## Solute carrier organic anion transporter family member 2A1 (SLCO2A1) in Homo sapiens

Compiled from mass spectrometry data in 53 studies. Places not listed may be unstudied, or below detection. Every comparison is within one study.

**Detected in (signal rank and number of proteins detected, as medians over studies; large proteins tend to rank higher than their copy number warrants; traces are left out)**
- glomerulus | rank 650 of 1900 (3 studies, 550 to 1400)
- glomeruli | rank 1100 of 4000 (2 studies, 560 to 1600)
- lung | rank 1700 of 5800 (3 studies, 500 to 2200)
- thyroid | rank 990 of 1900 (1 study)
- kidney cortex | rank 1900 of 6200 (1 study)
- alveolar type 2 epithelial cells | rank 1800 of 2600 (1 study)
- hESC-derived organoids | rank 3100 of 7200 (1 study)
- pancreatic islets | rank 2900 of 5800 (2 studies, 2500 to 3300)
- kidney tubulointerstitium | rank 3200 of 6800 (1 study)
- thyroid gland | rank 2600 of 4000 (1 study)
- kidney | rank 3100 of 5400 (2 studies, 2700 to 3400)
- adrenal gland | rank 3500 of 6900 (2 studies, 3400 to 3600)
- exocrine pancreas | rank 3500 of 5800 (2 studies, 2500 to 4500)
- pancreatic tumor | rank 4200 of 8200 (2 studies, 2600 to 5800)
- dermal microvascular endothelial cells | rank 3800 of 6500 (1 study)
- pancreatic neuroendocrine neoplasm | rank 4400 of 7000 (1 study)
- endothelial colony forming cells | rank 5300 of 8300 (1 study)
- kidney tubular epithelial cells | rank 5600 of 9200 (1 study)
- liver endothelial cells | rank 5700 of 8400 (1 study)
- SU.86.86 cells | rank 5500 of 7900 (1 study)
- colorectal tumor | rank 6500 of 10000 (1 study)
- head and neck squamous cell carcinoma tumor | rank 6300 of 9200 (1 study)
- LS180 cells | rank 7600 of 11000 (1 study)

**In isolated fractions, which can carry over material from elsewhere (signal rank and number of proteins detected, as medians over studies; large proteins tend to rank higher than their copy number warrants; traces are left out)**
- glomerulus, cellular fraction | rank 150 of 2300 (1 study)
- kidney tubulointerstitium, cellular fraction | rank 300 of 2000 (1 study)

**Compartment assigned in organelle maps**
- plasma membrane | U2OS cells

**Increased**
- brain microvessels isolated from post-mortem human cortex; development group (neonates and infants) vs children and adults: 6.7-fold (n=10)
- cultured human cells (FamB set); Torin vs DMSO: 2-fold (n=4)
- embryoid bodies differentiated from human H9 embryonic stem cells vs human H9 embryonic stem cells; embryoid body differentiation vs undifferentiated stem cells: 1.9-fold (n=3)
- embryoid bodies differentiated from human HS980 embryonic stem cells vs human HS980 embryonic stem cells; embryoid body differentiation vs undifferentiated stem cells: 3.8-fold (n=3)
- human GSC456 glioblastoma stem cells; YRDC knockdown vs control knockdown, both in high threonine medium: 3.9-fold (n=4)
- human Huh7 hepatoma cells; 10 mM FAC vs untreated: 1.9-fold (n=4)
- human Huh7 hepatoma cells; 10 mM FAC with copper vs untreated: 1.7-fold (n=4)
- induced hepatocytes differentiated from human iPSCs in culture vs human induced pluripotent stem cells; induced hepatocytes vs iPSCs, both control: quantified only in iHep control (n=5)
- human induced pluripotent stem cells differentiated into keratinocytes in culture; day 17 of differentiation vs day 0: quantified only in Day 17 (n=5)
- human Ff-I01 iPSCs differentiated into hepatocyte-like cells in 2D culture; day 7 of differentiation vs day 0 iPSCs: 6.7-fold (n=3)
- human Ff-I01 iPSCs differentiated into hepatocyte-like cells in 2D culture; day 9 of differentiation vs day 0 iPSCs: 16-fold (n=3)
- human Ff-I01 iPSCs differentiated into hepatocyte-like cells in 2D culture; day 11 of differentiation vs day 0 iPSCs: 8.4-fold (n=3)
- human Ff-I01 iPSCs differentiated into hepatocyte-like cells in 2D culture; day 13 of differentiation vs day 0 iPSCs: 5-fold (n=3); this study has 2 more such comparisons
- primary human kidney proximal tubular epithelial cells (hTECs) expanded in culture; TGF-β for 48 h (samples labelled tgfb_1ug) vs untreated: 1.9-fold (n=3)
- primary human kidney proximal tubular epithelial cells (hTECs) expanded in culture; TGF-β for 48 h (samples labelled tgfb_2ug) vs untreated: 1.8-fold (n=3)
- pancreatic cells differentiated in vitro from human embryonic stem cell line HUES8; day 59 duct-like organoids vs day 13 pancreatic progenitors: 1.5-fold (n=3)
- syncytiotrophoblasts differentiated in culture from human trophoblast stem cells; BAP1 overexpression vs control, after syncytiotrophoblast differentiation: 2.1-fold (n=3)
- human umbilical vein endothelial cells (HUVEC) cultured under flow or static conditions; laminar shear stress vs static: 4.8-fold (n=4)
- human umbilical vein endothelial cells (HUVEC) cultured under flow or static conditions; laminar vs oscillatory shear stress: 7.9-fold (n=4)

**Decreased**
- adrenal gland tissue from children; adrenocortical tumour vs normal adrenal tissue: 3.5-fold (n=32)
- human stem cell-derived lung alveolar type II epithelial cells; nsp15 H235A EndoU mutant vs wild-type SARS-CoV-2 (72 h): 1.6-fold (n=3)
- extracellular vesicles isolated from the interstitium of human colon tissue; colon tumour vs non-tumour mucosa: 1.9-fold (n=10)
- cultured human cells (FamB set); Torin plus ATR inhibitor vs Torin alone: 1.4-fold (n=4)
- human HCC827 lung adenocarcinoma cells; gefitinib-resistant HCC827/GR vs parental HCC827: quantified only in HCC827 parental (n=3)
- human induced pluripotent stem cells differentiated into keratinocytes in culture; passage 0 vs day 17 of differentiation: 3.7-fold (n=5)
- lung tissue of non-small cell lung cancer patients; lung tumor vs normal tumor-adjacent tissue: 5-fold (n=25)
- cultured human lung microvascular endothelial cells; TNF (24 h) vs untreated: 2.3-fold (n=3)
- human naive pluripotent stem cells differentiated in 2D culture toward trophectoderm; 2% DMSO vs N2B27 medium without DMSO: 5-fold
- human U2OS cells; EL133 vs DMSO: 1.5-fold (n=4)

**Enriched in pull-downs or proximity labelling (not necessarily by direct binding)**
- streptavidin pull-downs of biotinylated proteins from human HEK293 T-REx cells expressing miniTurboID-V5; PRICKLE3 miniTurboID vs miniTurboID alone: quantified only in PRICKLE3 bait (n=5)

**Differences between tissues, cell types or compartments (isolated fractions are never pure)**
- extracellular vesicles from human MDA-MB-231 breast cancer cells; MoVes vs small EVs: quantified only in MoVes (n=3)
- Homo sapiens; islets vs exocrine tissue, non-pregnant: 1.6-fold higher (n=6)